# 1,6-Anhydro-D-galactose

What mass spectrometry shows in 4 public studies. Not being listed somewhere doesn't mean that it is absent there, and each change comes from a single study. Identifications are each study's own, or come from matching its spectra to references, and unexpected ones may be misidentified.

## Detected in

* cultured cells (Acinetobacter johnsonii) [1 study]
* cultured cells (Acinetobacter radioresistens) [1 study]
* bulb (Allium sativum) [1 study]
* fruit (Fragaria x ananassa) [1 study]
* cerebrospinal fluid (Homo sapiens) [1 study]
* blood serum (Homo sapiens) [1 study]
* leaf (Lactuca sativa) [1 study]
* fruit (Malus domestica) [1 study]
* leaf (Ocimum basilicum) [1 study]
* fruit (Solanum lycopersicum) [1 study]

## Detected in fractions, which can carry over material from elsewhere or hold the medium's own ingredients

* cultured cells, culture medium (Acinetobacter johnsonii) [1 study]
* cultured cells, culture medium (Acinetobacter radioresistens) [1 study]